**porA – pyruvate--ferredoxin oxidoreductase alpha subunit, Haloferax volcanii [HVO_1305]**

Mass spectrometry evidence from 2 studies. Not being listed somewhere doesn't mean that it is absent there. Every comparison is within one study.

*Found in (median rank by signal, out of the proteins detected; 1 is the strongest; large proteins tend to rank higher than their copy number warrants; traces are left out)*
- cultured cells — rank 120 of 2200 (1 study)

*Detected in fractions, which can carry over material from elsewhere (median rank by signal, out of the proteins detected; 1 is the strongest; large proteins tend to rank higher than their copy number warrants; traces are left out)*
- cultured cells, soluble fraction — rank 97 of 2200 (1 study)
- cultured cells, membranes — rank 210 of 2200 (1 study)